SUSD2 Sushi domain containing 2 in Bos taurus [F1MSE7]

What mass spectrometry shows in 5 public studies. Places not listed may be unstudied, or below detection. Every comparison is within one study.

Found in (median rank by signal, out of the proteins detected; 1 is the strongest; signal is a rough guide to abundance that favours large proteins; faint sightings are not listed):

- kidney	rank 400 of 5200 (1 study)
- blastocyst	rank 1400 of 2000 (1 study)

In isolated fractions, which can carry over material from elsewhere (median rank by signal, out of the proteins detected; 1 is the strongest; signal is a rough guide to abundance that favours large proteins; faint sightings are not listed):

- uterine fluid, extracellular vesicles	rank 530 of 2100 (1 study)

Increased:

- blastocyst vs 8-12 cell stage — pools of 4 in vivo-developed embryos from Holstein donor cows — 6.7x (n=4)
- conventional differentiation medium vs undifferentiated myoblasts in myoblast medium — primary bovine myoblast lines derived from skeletal muscle and expanded in culture — 1.6x (n=2)